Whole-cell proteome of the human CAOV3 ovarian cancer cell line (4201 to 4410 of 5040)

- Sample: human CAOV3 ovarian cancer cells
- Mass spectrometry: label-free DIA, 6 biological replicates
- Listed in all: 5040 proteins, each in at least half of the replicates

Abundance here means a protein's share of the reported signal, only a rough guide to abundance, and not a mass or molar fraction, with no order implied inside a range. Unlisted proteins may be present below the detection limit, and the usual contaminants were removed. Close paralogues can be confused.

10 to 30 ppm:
- ABCB6
- ABRACL
- ACAD8
- ADD2
- AFF4
- AKAP1
- AKAP12
- ANKRD52
- ANO10
- APOL2
- ARHGEF7
- ARMC6
- ATE1
- ATG2A
- ATG9A
- BAZ2A
- BCL9L
- BET1L
- BICD2
- BPHL
- BPTF
- BRD2
- BSDC1
- CCDC86
- CCND3
- CDS2
- CHD8
- CLMN
- COBLL1
- COQ6
- COX6C
- CRTC2
- CTSC
- CTSH
- CYHR1
- CYP4F11
- DAG1
- DCTD
- DDR1
- DDX10
- DDX28
- DENND2A
- DERL2
- DHX36
- DICER1
- DIMT1
- DMAC1
- DNM1
- DYNLT3
- DYRK1B
- ECHDC1
- EDRF1
- EHBP1
- EIF4ENIF1
- ERLEC1
- EXOSC1
- EXOSC7
- FAM20B
- FANCD2
- FBXW9
- FKBP7
- FTO
- FUT8
- FYCO1
- FYTTD1
- GAB2
- GALNT7
- GATD1
- GPALPP1
- GPR107
- GRK2
- GSDME
- GSTM4
- GTPBP10
- HEATR3
- HS2ST1
- IBA57
- IFI44
- IFIT3
- INPP5K
- IPO11
- IRAK1
- ITGA6
- ITSN2
- KAT7
- KGD4
- KHDRBS3
- KIAA2013
- KIF3A
- KIFC1
- KIRREL1
- LARP4
- LEMD3
- LRATD2
- LRP1
- LRSAM1
- LSM14B
- LUC7L
- LZIC
- MAEA
- MAP3K7
- MAPKAPK2/MAPKAPK3
- MEA1
- Mgu
- MKRN2
- MLST8
- MPHOSPH10
- MRPL14
- MRPL32
- MRPL33
- MRPS35
- MTG1
- MTMR10
- MTMR6
- MTRR
- MVK
- NCAPG2
- NCOA2
- NDUFS6
- NMNAT1
- NRBP2
- NRDE2
- NTMT1
- NUDT16
- NUP58
- OBSL1
- ORC2
- ORC3
- ORC5
- OSGEPL1
- PARG
- PATL1
- PEX19
- PGPEP1
- PHLDB1
- PLCG1
- PLEKHA5
- POGLUT3
- PPAN
- PPIP5K2
- PPP1R3D
- PRCC
- PRMT3
- PROSER2
- PRSS21
- PSG8
- PUDP
- PYGO2
- RAD51AP1
- RANBP6
- REPS1
- REXO4
- RHOB
- RIN1
- RPAP1
- RRP8
- RTKN
- RYBP
- SAMD9
- SCYL2
- SERINC1
- SH3BGRL2
- SIPA1
- SIRT2
- SLC27A3
- SLC39A14
- SMG1
- SORBS1
- SPDL1
- SRSF4
- STK4/STK3
- STX8
- SUN1
- SURF1
- SYNPO
- SYTL1
- SZRD1
- TACC1
- TAF2
- TAF9
- TBC1D10A
- TBC1D10B
- TBK1
- TIMM10
- TMED3
- TMLHE
- TMT1B
- TOX4
- TPX2
- TRIM26
- TSEN34
- TTC17
- TTYH3
- TUT4
- TYW5
- UBE2C
- UBE2G1
- UHRF1
- ULBP2
- USP13
- USP32
- USP36
- USP46
- VAMP2
- WDR4
- WDR91
- ZFP91
- ZNF346
- ZNF593
- ZWILCH